== Oryctolagus cuniculus MACROH2A1 – Core histone macro-H2A ==

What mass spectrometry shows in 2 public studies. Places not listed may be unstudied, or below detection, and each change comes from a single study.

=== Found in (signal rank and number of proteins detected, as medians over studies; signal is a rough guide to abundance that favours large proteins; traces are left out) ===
  liver | #110 of 1100 (1 study)
  liver (Oryctolagus cuniculus with Rabbit haemorrhagic disease virus) | #130 of 1200 (1 study)
  heart left ventricle | #990 of 4300 (1 study)